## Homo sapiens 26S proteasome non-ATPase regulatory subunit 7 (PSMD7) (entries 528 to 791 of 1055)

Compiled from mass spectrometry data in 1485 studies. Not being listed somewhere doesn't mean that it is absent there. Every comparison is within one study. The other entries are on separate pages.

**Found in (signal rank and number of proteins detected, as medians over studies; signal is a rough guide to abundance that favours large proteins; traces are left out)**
MKN cells  rank 780 of 2200 (1 study)
UMRC-2 cells  rank 810 of 2400 (1 study)
dentate gyrus  rank 1200 of 4900 (1 study)
mammary xenograft tumor (Homo sapiens with Mus musculus)  rank 1500 of 8100 (1 study)
CaOV3 cells  rank 1200 of 5000 (1 study)
ABC-1 cells  rank 960 of 3300 (1 study)
neutrophils  rank 930 of 3100 (4 studies, 510 to 1200)
premotor cortex  rank 1000 of 3700 (1 study)
Hs68 cells  rank 570 of 1200 (1 study)
MCF7 and T47D cells  rank 1400 of 7400 (1 study)
fibroblasts  rank 1300 of 5700 (6 studies, 870 to 2700)
BT-20 cells  rank 1300 of 6000 (2 studies, 630 to 2000)
LNCaP-abl cells  rank 730 of 1900 (1 study)
HFFF2 cells (Homo sapiens with Human betaherpesvirus 5)  rank 1400 of 6800 (1 study)
3D intestinal model (Homo sapiens with Entamoeba histolytica)  rank 590 of 1200 (1 study)
NBL-S cells  rank 1100 of 3900 (1 study)
perirhinal cortex  rank 1200 of 4900 (1 study)
WaGa cells (Homo sapiens with Merkel cell polyomavirus)  rank 1100 of 4200 (1 study)
iPSC-derived endothelial cells  rank 1400 of 6700 (1 study)
NB1 cells  rank 1500 of 8300 (2 studies, 1000 to 2100)
HK-2 cells (Homo sapiens with Severe acute respiratory syndrome coronavirus 2)  rank 1100 of 4300 (1 study)
MCF10A cells  rank 990 of 3400 (11 studies, middle half 650 to 1200)
pleura  rank 1300 of 5500 (1 study)
liver  rank 1200 of 4700 (21 studies, middle half 1000 to 1400)
A673 cells  rank 1300 of 5900 (2 studies, 1000 to 1600)
LN-18 cells  rank 810 of 2300 (1 study)
QH cells  rank 1000 of 3500 (1 study)
C3A cells  rank 1000 of 3400 (1 study)
cytotrophoblast progenitor cells  rank 930 of 2900 (1 study)
paraganglioma  rank 1000 of 3500 (1 study)
HFFF-TERT fibroblasts (Homo sapiens with Human betaherpesvirus 5)  rank 1400 of 7000 (2 studies, 1100 to 1800)
brain organoids (Homo sapiens with Oropouche virus)  rank 1300 of 5200 (1 study)
neural stem cell spheroids  rank 890 of 2600 (1 study)
KURAMOCHI cells  rank 1200 of 5100 (1 study)
SGBS preadipocytes  rank 880 of 2600 (1 study)
OMM2.5 cells  rank 1000 of 3400 (1 study)
vertebra  rank 1300 of 5700 (1 study)
bone marrow  rank 1100 of 3800 (2 studies, 1000 to 1100)
786-O cells  rank 760 of 1900 (2 studies, 710 to 810)
entorhinal cortex  rank 1200 of 4800 (1 study)
cortical plate  rank 900 of 2600 (1 study)
PC-3 and PC-3M cells  rank 900 of 2600 (1 study)
OCI-AML2 cells  rank 1300 of 5200 (2 studies, 790 to 1800)
urothelial cells  rank 1500 of 7500 (1 study)
BJ-5ta cells  rank 1400 of 6400 (1 study)
esophageal epithelium  rank 890 of 2500 (1 study)
VL-17A cells  rank 1400 of 6100 (1 study)
iris  rank 940 of 2800 (1 study)
foreskin fibroblasts  rank 970 of 3000 (3 studies, 180 to 1300)
skeletal muscle myotubes  rank 1000 of 3400 (2 studies, 980 to 1100)
CHP-212 cells  rank 780 of 1900 (1 study)
stem cell-derived islets  rank 1200 of 4700 (1 study)
BE(2)-C cells  rank 1300 of 5400 (2 studies, 960 to 1700)
HMC3 cells  rank 1600 of 8100 (2 studies, 1100 to 2200)
type 2 skeletal muscle fibers  rank 780 of 1900 (1 study)
exocrine pancreas  rank 1400 of 5800 (2 studies, 1000 to 1700)
intervertebral disc  rank 670 of 1400 (1 study)
colon goblet cells  rank 1500 of 6800 (1 study)
differentiated neural progenitor cells  rank 1400 of 5900 (1 study)
left ventricle  rank 1300 of 5000 (5 studies, 960 to 1600)
osteosarcoma cells  rank 1500 of 7100 (1 study)
thyroid gland  rank 1200 of 4100 (2 studies, 740 to 1600)
monocyte-derived macrophages  rank 1200 of 4300 (9 studies, middle half 860 to 1200)
PANC-1 and stellate cell co-culture  rank 850 of 2200 (1 study)
HPDE cells  rank 910 of 2500 (1 study)
thrombus  rank 760 of 1800 (2 studies, 520 to 1000)
SCC-25 cells  rank 1000 of 3300 (1 study)
BT-549 cells  rank 1400 of 5900 (4 studies, 860 to 2700)
SUIT-2 cells  rank 870 of 2300 (2 studies, 760 to 990)
3D intestinal model  rank 600 of 1100 (1 study)
AC16 cells (Homo sapiens with Severe acute respiratory syndrome coronavirus 2)  rank 1200 of 4400 (1 study)
JJN-3 cells  rank 1700 of 8400 (1 study)
AsPC-1 cells  rank 1200 of 4000 (3 studies, 760 to 2200)
THP-1 macrophages (Homo sapiens with Vaccinia virus)  rank 1600 of 7200 (1 study)
menstrual blood-derived mesenchymal stem cells  rank 660 of 1300 (1 study)
adrenal medulla  rank 910 of 2400 (1 study)
muscle-tendon tissue  rank 1000 of 3000 (1 study)
primary hepatocytes  rank 1300 of 4900 (3 studies, 930 to 1500)
ERα-CALUX cells  rank 1300 of 4700 (1 study)
iPSC-derived neuronal cells  rank 1600 of 7600 (1 study)
subcutaneous adipose tissue  rank 1000 of 3100 (4 studies, 890 to 1300)
AML cells  rank 1400 of 5800 (4 studies, 850 to 1800)
MOLT-4 cells  rank 1400 of 5600 (2 studies, 740 to 2000)
brain  rank 1300 of 4900 (4 studies, 1100 to 1600)
interventricular septum  rank 1400 of 5400 (1 study)
NUGC cells  rank 890 of 2200 (1 study)
myocardium  rank 990 of 2800 (1 study)
HPAC cells  rank 920 of 2400 (3 studies, 820 to 1200)
iPSC-derived retinal pigment epithelium  rank 1600 of 7600 (1 study)
N/TERT-1 keratinocytes  rank 1600 of 6900 (1 study)
RCC4 cells  rank 1500 of 6300 (1 study)
nasal epithelium ALI culture (Homo sapiens with Severe acute respiratory syndrome coronavirus 2)  rank 1200 of 4300 (1 study)
acute myeloid leukemia cells  rank 1200 of 4300 (1 study)
Huh-7 Lunet cells  rank 980 of 2700 (1 study)
NALM-6 cells  rank 1700 of 8100 (1 study)
CD34+ bone marrow cells  rank 1200 of 4100 (1 study)
bile duct  rank 1300 of 4600 (1 study)
T2 cells  rank 1300 of 4700 (1 study)
KMS-34 cells  rank 1300 of 4700 (1 study)
cardiac microtissue  rank 1100 of 3300 (1 study)
esophagus  rank 1100 of 3400 (5 studies, 510 to 1600)
RT-112 cells  rank 960 of 2600 (2 studies, 520 to 1400)
C1R cells  rank 900 of 2200 (1 study)
MDA-MB-435 cells  rank 860 of 2000 (1 study)
low-density neutrophils  rank 1100 of 3200 (1 study)
CuFi-5 cells  rank 1200 of 3700 (1 study)
ARPE-19 cells  rank 1600 of 6600 (2 studies, 850 to 2300)
kidney tubular epithelial cells  rank 1800 of 9200 (1 study)
Hs 766T cells  rank 940 of 2400 (2 studies, 770 to 1100)
hepatocytes  rank 1200 of 3500 (7 studies, 940 to 1400)
nasal epithelium ALI culture  rank 1300 of 4300 (1 study)
A549 cells (Homo sapiens with Simian adenovirus Y25 with Severe acute respiratory syndrome coronavirus 2)  rank 1500 of 6400 (1 study)
H292 cells  rank 790 of 1700 (1 study)
HSC-6 cells  rank 1100 of 3200 (1 study)
head and neck squamous cell carcinoma tumor  rank 1900 of 9200 (1 study)
pancreatic tumor  rank 1400 of 5100 (4 studies, 1200 to 2000)
tear fluid and conjunctival cells  rank 640 of 1100 (1 study)
AML blasts  rank 1500 of 5800 (2 studies, 1300 to 1700)
skull  rank 1300 of 4200 (2 studies, 740 to 1800)
iPSC-derived skeletal muscle cells  rank 670 of 1200 (1 study)
osteoblasts  rank 1600 of 7100 (1 study)
retinal pigment epithelium  rank 1700 of 7100 (1 study)
hippocampus  rank 1300 of 4100 (4 studies, 1100 to 1600)
iPSC-derived neural stem cells  rank 760 of 1500 (1 study)
skin tumor  rank 1600 of 6500 (1 study)
skin  rank 1200 of 3400 (11 studies, middle half 710 to 1400)
blood neutrophils  rank 1200 of 3900 (8 studies, middle half 950 to 1300)
bone marrow plasma cells  rank 1400 of 4900 (2 studies, 570 to 2200)
high-grade glioma  rank 1300 of 4600 (1 study)
cultured breast cell line  rank 1600 of 6900 (1 study)
LX-2 cells  rank 1700 of 7300 (2 studies, 800 to 2600)
tumor interstitial fluid  rank 940 of 2200 (1 study)
liver spheroids  rank 1500 of 5900 (1 study)
right atrial appendage  rank 1300 of 3900 (1 study)
skeletal muscle  rank 950 of 2300 (14 studies, middle half 870 to 1400)
VM-Cub-1 cells  rank 980 of 2400 (1 study)
olfactory neuroepithelial cells  rank 1100 of 2900 (1 study)
cerebral cortex  rank 1500 of 5500 (5 studies, 1400 to 2000)
ovarian clear cell carcinoma cells  rank 1600 of 6100 (1 study)
HepaRG cells  rank 950 of 2200 (3 studies, 880 to 1000)
CFPAC-1 cells  rank 940 of 2200 (2 studies, 910 to 980)
visceral adipose tissue  rank 980 of 2400 (2 studies, 970 to 990)
PeTa cells  rank 1200 of 3700 (1 study)
chronic lymphocytic leukemia cells  rank 1300 of 3800 (3 studies, 610 to 2200)
CD4+CCR6+ T cells  rank 1400 of 5000 (1 study)
SF188 cells  rank 1100 of 2800 (1 study)
colon  rank 1400 of 4400 (7 studies, 1200 to 2600)
renal proximal tubular epithelial cells (Homo sapiens with BK polyomavirus)  rank 1800 of 7500 (1 study)
Burkitt lymphoma tumor  rank 1400 of 4900 (1 study)
HFFF-TERT fibroblasts (Homo sapiens with human cytomegalovirus)  rank 1600 of 5800 (1 study)
iPSC-derived astrocytes (Homo sapiens with JC polyomavirus)  rank 1800 of 7600 (1 study)
iPSC-derived neural stem cells (Homo sapiens with Dengue virus)  rank 800 of 1500 (1 study)
MEL202 R625G-DEG cells  rank 1800 of 7900 (1 study)
PL45 cells  rank 1000 of 2500 (1 study)
Huh7 cells (Homo sapiens with Zika virus)  rank 880 of 1800 (1 study)
iPSC-derived neural stem cells (Homo sapiens with Zika virus)  rank 800 of 1500 (1 study)
H1688 cells  rank 980 of 2200 (1 study)
urinary bladder  rank 1400 of 4600 (1 study)
renal proximal tubular epithelial cells  rank 1800 of 7500 (1 study)
skeletal muscle organoids  rank 640 of 920 (1 study)
CD3+ T cells  rank 1200 of 3100 (1 study)
ventricular zone  rank 1100 of 2600 (1 study)
HFFF-TERT fibroblasts  rank 1800 of 6900 (2 studies, 990 to 2500)
NCI-H929 cells  rank 2000 of 8500 (1 study)
RMG-1 cells  rank 1100 of 2500 (1 study)
heart  rank 1100 of 2800 (5 studies, 940 to 2100)
RC-K8 cells  rank 1900 of 7800 (1 study)
embryoid bodies  rank 1800 of 7200 (1 study)
blood platelets  rank 1200 of 3200 (3 studies, 1100 to 2300)
SNU-423 cells  rank 1700 of 6600 (1 study)
meningioma  rank 1000 of 2100 (1 study)
HFFF-TERT fibroblasts (Homo sapiens with Vaccinia virus)  rank 1800 of 6900 (2 studies, 1000 to 2600)
RERF-LC-KJ cells  rank 1200 of 3300 (1 study)
kidney cortex  rank 1500 of 4600 (2 studies)
thoracic aorta  rank 1800 of 6800 (1 study)
OV231 cells  rank 1800 of 7200 (1 study)
prefrontal cortex  rank 2000 of 8500 (1 study)
HFFF2 cells  rank 1800 of 6700 (1 study)
colon mucosa  rank 1300 of 3700 (4 studies, 1100 to 1500)
ascending colon  rank 1000 of 2300 (1 study)
skeletal muscle fibers  rank 970 of 2000 (5 studies, 690 to 1400)
tear fluid  rank 1100 of 2700 (6 studies, 1000 to 1500)
aortic valve  rank 1400 of 3800 (1 study)
HFE cells  rank 900 of 1700 (1 study)
fibroblasts (Homo sapiens with Human betaherpesvirus 5)  rank 1800 of 6900 (1 study)
gastric cancer cell lines  rank 1900 of 7500 (1 study)
451Lu cells  rank 1400 of 4000 (1 study)
pancreas  rank 1300 of 3600 (6 studies, 1200 to 2100)
kidney  rank 1400 of 3900 (5 studies, 930 to 2000)
dorsolateral prefrontal cortex  rank 1200 of 2800 (1 study)
type 1 skeletal muscle fibers  rank 960 of 1900 (1 study)
hepatocyte spheroids  rank 1200 of 3200 (3 studies, 910 to 1300)
soleus muscle  rank 1500 of 4700 (2 studies, 790 to 2200)
jejunal enteroids  rank 1800 of 6700 (1 study)
KBM-7 cells  rank 1900 of 7500 (1 study)
Hep3B2.1-7 cells  rank 1800 of 6600 (1 study)
femoral artery  rank 1400 of 3600 (1 study)
placenta  rank 900 of 1600 (3 studies, 750 to 970)
melanoma  rank 1900 of 7300 (3 studies, 360 to 2000)
epidermis  rank 970 of 1900 (3 studies, 630 to 1000)
anterior lens capsule  rank 1700 of 5500 (1 study)
ReN-derived astrocytes  rank 1100 of 2300 (1 study)
HFE145 cells  rank 1100 of 2400 (1 study)
glomeruli  rank 1500 of 4000 (2 studies, 1200 to 1700)
middle temporal gyrus  rank 1300 of 3200 (1 study)
lung adenocarcinoma cells  rank 2000 of 7100 (2 studies, 61 to 3800)
BPH1 cells  rank 920 of 1600 (1 study)
MAST109 cells  rank 2200 of 8700 (1 study)
pancreatic islets  rank 1600 of 4700 (3 studies, 1200 to 1800)
TEX cells  rank 1900 of 6800 (1 study)
monocyte-derived dendritic cells  rank 1100 of 2100 (1 study)
frontal cortex  rank 1500 of 3900 (4 studies, 1200 to 2100)
tonsil  rank 1400 of 3600 (2 studies, 1000 to 1800)
breast  rank 1500 of 4200 (4 studies, 890 to 1900)
amniotic fluid cells  rank 1200 of 2700 (1 study)
MKN45 cells  rank 1200 of 2400 (1 study)
synovial fibroblasts  rank 1100 of 2200 (3 studies, 220 to 1300)
monocyte-derived mature dendritic cells (Homo sapiens with Human alphaherpesvirus 2)  rank 1500 of 3900 (1 study)
GSC456 glioblastoma stem cells  rank 2000 of 7000 (1 study)
Mast97 cells  rank 2300 of 8700 (1 study)
WI-38 cells  rank 1200 of 2500 (1 study)
sensorimotor cortex  rank 1400 of 3200 (1 study)
SiHa cells (Homo sapiens with Human papillomavirus type 16)  rank 1500 of 3900 (1 study)
KCNR cells  rank 2300 of 8700 (1 study)
lung  rank 1400 of 3400 (9 studies, middle half 1100 to 1600)
amnion  rank 1100 of 2100 (1 study)
air-liquid interface bronchial epithelial cultures (Homo sapiens with Rhinovirus C)  rank 1100 of 1900 (1 study)
SW480 and SW620 cells  rank 1500 of 3700 (1 study)
Hs 578T cells  rank 1900 of 5600 (2 studies, 1000 to 2700)
temporal artery  rank 1600 of 4200 (1 study)
monocyte-derived mature dendritic cells  rank 1600 of 3900 (1 study)
NUGC-4 cells  rank 1200 of 2300 (1 study)
craniopharyngioma  rank 1500 of 3600 (1 study)
kidney tubules  rank 1800 of 5000 (1 study)
NCI-H1568 cells  rank 2100 of 7200 (1 study)
mature monocyte-derived dendritic cells  rank 1600 of 3800 (1 study)
infrarenal aorta  rank 1200 of 2300 (1 study)
IMR-32 cells  rank 1400 of 3200 (1 study)
occipital artery  rank 1600 of 4200 (1 study)
NCI-H23 cells  rank 1900 of 5400 (2 studies, 840 to 2900)
prostate tumor xenograft  rank 990 of 1500 (1 study)
pancreatic stroma  rank 1100 of 2000 (1 study)
mature monocyte-derived dendritic cells (Homo sapiens with human herpesvirus 2)  rank 1600 of 3800 (1 study)
1BR3-hTERT cells  rank 2200 of 7400 (1 study)
intrahepatic cholangiocarcinoma cell lines  rank 1300 of 2700 (1 study)
rectal cancer  rank 1600 of 4000 (1 study)
breast cell lines  rank 1200 of 2300 (1 study)
macrophages  rank 1600 of 3600 (2 studies, 1300 to 1800)
temporal cortex  rank 1800 of 4800 (2 studies, 1600 to 2000)
glomerulus  rank 1100 of 1900 (3 studies, 1000 to 2200)
pancreatic tumor epithelium  rank 1500 of 3200 (1 study)
drain fluid  rank 1000 of 1500 (1 study)
mesangial cells  rank 2200 of 6800 (1 study)
Huh7 cells (Homo sapiens with Dengue virus)  rank 1100 of 1800 (1 study)
brainstem  rank 1700 of 4000 (1 study)
amygdala  rank 1100 of 1700 (1 study)
exocrine pancreas parenchyma  rank 1300 of 2500 (1 study)
ovary  rank 1600 of 3600 (2 studies, 1400 to 1800)
pancreatic cancer cell lines  rank 1600 of 3500 (1 study)
oral squamous cell carcinoma  rank 1800 of 4600 (1 study)
olfactory mucosa  rank 1600 of 3300 (1 study)
Huh7 cells (Homo sapiens with Poliovirus)  rank 1100 of 1800 (1 study)
colon submucosa/wall  rank 1500 of 3000 (1 study)
ovarian carcinoma  rank 1800 of 4400 (1 study)